## Homo sapiens ORAI1 Calcium release-activated calcium channel protein 1

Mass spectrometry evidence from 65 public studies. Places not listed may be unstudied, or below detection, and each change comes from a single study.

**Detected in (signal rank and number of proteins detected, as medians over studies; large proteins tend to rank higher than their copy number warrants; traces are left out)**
  soleus muscle	rank 950 of 5800 (1 study)
  platelets	rank 1500 of 3500 (3 studies, 1200 to 2300)
  peripheral blood mononuclear cells	rank 2500 of 6300 (3 studies, 2300 to 4000)
  skeletal muscle fibers	rank 1600 of 2400 (1 study)
  CD8+ T cell clones	rank 1900 of 2800 (1 study)
  neutrophils	rank 2800 of 5000 (1 study)
  monocyte-derived mature dendritic cells (Homo sapiens with Human alphaherpesvirus 1)	rank 2500 of 3900 (1 study)
  blood platelets	rank 2600 of 4100 (1 study)
  T-ALL cells	rank 3500 of 7500 (1 study)
  Jurkat cells	rank 3500 of 6800 (3 studies, 3300 to 4600)
  CD4+ T cells	rank 3700 of 7700 (2 studies, 3200 to 4200)
  iPSC-derived macrophages	rank 4000 of 9100 (1 study)
  monocyte-derived mature dendritic cells	rank 2600 of 3900 (1 study)
  microglia	rank 3600 of 7200 (1 study)
  HUVEC	rank 3400 of 6000 (1 study)
  CD8+ CAR-T cells	rank 3900 of 6400 (1 study)
  iPSC-derived cardiomyocytes	rank 5200 of 11000 (1 study)
  KG-1a cells	rank 3900 of 6000 (1 study)
  A549 cells	rank 4300 of 7200 (3 studies, 3900 to 4800)
  MDA-MB-231 cells	rank 4400 of 7000 (2 studies, 3300 to 5500)
  PEO1 cells	rank 4200 of 6300 (1 study)
  leukemic stem/progenitor cells	rank 4700 of 7800 (1 study)
  MIA PaCa-2 cells	rank 5300 of 8600 (1 study)
  MCF7 and T47D cells	rank 5000 of 7400 (1 study)
  PSN1 cells	rank 5500 of 8900 (1 study)
  SK-MEL-28 cells	rank 6200 of 11000 (1 study)
  embryonic stem cells	rank 5000 of 7200 (1 study)
  Flp-In T-REx 293 cells	rank 5600 of 8300 (1 study)
  HEK293 cells	rank 6600 of 9800 (2 studies, 5700 to 7400)
  MDA-MB-468 cells	rank 7500 of 11000 (1 study)

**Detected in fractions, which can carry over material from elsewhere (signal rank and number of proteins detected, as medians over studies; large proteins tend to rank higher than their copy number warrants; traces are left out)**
  NGP cells, plasma membrane	rank 560 of 5500 (1 study)
  MIA PaCa-2 cells, cell surface	rank 290 of 1300 (1 study)
  SEM cells, cell surface	rank 460 of 2400 (1 study)
  SUP-B15 cells, cell surface	rank 460 of 2300 (1 study)
  OVCAR-8 cells, cell surface	rank 380 of 1300 (1 study)
  BEL-1 cells, cell surface	rank 510 of 2300 (1 study)
  TOM-1 cells, cell surface	rank 520 of 2300 (1 study)
  REH cells, cell surface	rank 560 of 2300 (1 study)
  EBV B lymphoblastoid cells, cell surface	rank 630 of 2700 (1 study)
  BV-173 cells, cell surface	rank 730 of 2500 (1 study)
  L363 cells, cell surface	rank 880 of 3000 (1 study)
  Jurkat cells, extracellular vesicles	rank 1200 of 4600 (1 study)
  NB-EBC1 cells, plasma membrane	rank 1500 of 5000 (1 study)

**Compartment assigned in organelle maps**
  plasma membrane	HCC827 cells, NCI-H322 cells, SGBS preadipocytes, A549 cells
  mitochondrion (UniProt gives cell membrane and basolateral cell membrane)	NCI-H2009 cells

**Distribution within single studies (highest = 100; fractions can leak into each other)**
  T47D cells 100, HCC1419 cells 92, HCC1143 cells 92, MDA-MB-157 cells 83, down to SUM149PT cells 58
  SEM cells cell surface 100, SUP-B15 cells cell surface 98, REH cells cell surface 72, TOM-1 cells cell surface 71, down to RS4;11 cells cell surface 15
  RPMI-8402 cells 100, COG-LL-317 cells 81, TALL-104 cells 58, MOLT-17 cells 49, down to 697 cells 12
  MOLM-16 cells 100, NOMO-1 cells 55, K562 cells 39

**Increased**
  cultured human cells; STM METTL3 inhibitor vs DMSO: 1.7x (n=4)
  human HEK293 wild-type cells; hypoxia (1% O2, 1 week) vs normoxia (21% O2): 2x (n=3)
  human Huh7 hepatoma cells; 10 mM FAC with copper vs untreated: 1.6x (n=4)
  induced hepatocytes differentiated from human iPSCs in culture vs human induced pluripotent stem cells; induced hepatocytes vs iPSCs, both control: 1.9x (n=5)
  human Ff-I01 iPSCs differentiated into hepatocyte-like cells in 2D culture; day 7 of differentiation vs day 0 iPSCs: 2.9x (n=3)
  human Ff-I01 iPSCs differentiated into hepatocyte-like cells in 2D culture; day 9 of differentiation vs day 0 iPSCs: 4.9x (n=3)
  human Ff-I01 iPSCs differentiated into hepatocyte-like cells in 2D culture; day 11 of differentiation vs day 0 iPSCs: 5.2x (n=3)
  human Ff-I01 iPSCs differentiated into hepatocyte-like cells in 2D culture; day 13 of differentiation vs day 0 iPSCs: 5.6x (n=3); this study has 2 more such comparisons
  lysosomes isolated by Lyso-IP from human K562 CRISPRi cells (total lysosomal extract); MYLIP knockdown vs non-targeting control: 1.5x (n=3)
  lysosomes isolated by Lyso-IP from human K562 CRISPRi cells (total lysosomal extract); ATP6V1E1 knockdown vs non-targeting control: 1.7x (n=3)
  human MDA-MB-231 breast cancer cells; palbociclib (7 days) vs DMSO, in serum-containing medium: 1.6x (n=2)
  human MDA-MB-231 breast cancer cells; palbociclib (7 days) vs DMSO, serum-free medium for the last 24 h: 1.3x (n=3)
  human NCI-H1944 lung adenocarcinoma cells; IFN-γ (48 h) vs no IFN-γ, both with negative control siRNA: 1.5x (n=3)
  human RPE1 cells arrested in G1 with palbociclib; palbociclib alone (enlarged) vs palbociclib plus Torin1 for 6 days: 1.7x (n=3)
  human RPE1 cells arrested in G1 with palbociclib; enlarged cells vs contact-inhibited cells, both in palbociclib for 6 days: 1.8x (n=3)

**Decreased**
  proliferative early-passage human IMR90 lung fibroblasts; DMAG-17 (3 days) vs untreated: 1.6x (n=3)
  laser-microdissected inner epidermis (excluding stratum corneum) of human skin biopsies; lesional vs non-lesional skin of psoriasis patients: 1.6x (n=8)
  human KOLF2.1J iPSCs differentiated into neurons in culture; day 3 of neuronal differentiation vs undifferentiated iPSCs: 3.9x (n=5)
  human MDA-MB-231 triple-negative breast cancer cells; radioresistant vs parental (radiosensitive): 2.1x (n=3)

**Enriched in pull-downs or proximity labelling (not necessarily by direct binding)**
  anti-FLAG pull-downs from human HaCaT keratinocytes expressing FLAG-tagged dengue virus envelope protein; wild-type envelope pull-down vs control pull-down: quantified only in HaCaT WT E (n=3)
  anti-FLAG pull-downs from human HaCaT keratinocytes expressing FLAG-tagged dengue virus envelope protein; E273T envelope pull-down vs control pull-down: quantified only in HaCaT E273T (n=3)
  cell surface of human 293T cells; biotinylated glycoproteins vs non-biotinylated background, TECPR2 mutant cells: quantified only in MUT surface (n=4)
  anti-FLAG pull-downs from human Huh7 cells expressing FLAG-tagged dengue virus envelope protein; E273T envelope pull-down vs control pull-down: quantified only in Huh7 E273T (n=3)

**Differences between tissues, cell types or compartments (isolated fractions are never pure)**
  Homo sapiens CD4+ T cells; membrane/organelle fraction vs cytosol, resting cells: 2.5x higher (n=3)
  Homo sapiens; HUVECs vs iPSCs: quantified only in HUVEC (n=3)
  extracellular vesicles from conditioned medium of human Jurkat cells; 30,000 g pellet vs 10,000 g pellet: 1.5x higher (n=3)
  extracellular vesicles from conditioned medium of human Jurkat cells; 100,000 g pellet vs 10,000 g pellet: 1.5x higher (n=3)
  extracellular vesicles from human MDA-MB-231 breast cancer cells; MoVes vs small EVs: 1.7x lower (n=3)
  Homo sapiens cell surface; RS4;11 B-ALL cells vs EBV B lymphoblastoid cells: 3.6x lower (n=3)

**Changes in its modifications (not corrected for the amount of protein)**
  S12 phosphorylation (Q96D31): human SU-DHL-4 cells; additional 10% serum (10 min) vs untreated: 18x lower (n=4)
  T295 phosphorylation (Q96D31): washed blood platelets from healthy adult volunteers; CRP-XL (10 µg/ml, 5 min) vs resting: 3.5x higher (n=5)
  T295 phosphorylation (Q96D31): human cardiac myocytes (HCM) in culture; 10% serum (10 min) vs untreated: 5.1x higher (n=4)
  T295 phosphorylation (Q96D31): human HaCaT cells; 10% serum (10 min) vs untreated: 22x higher (n=4)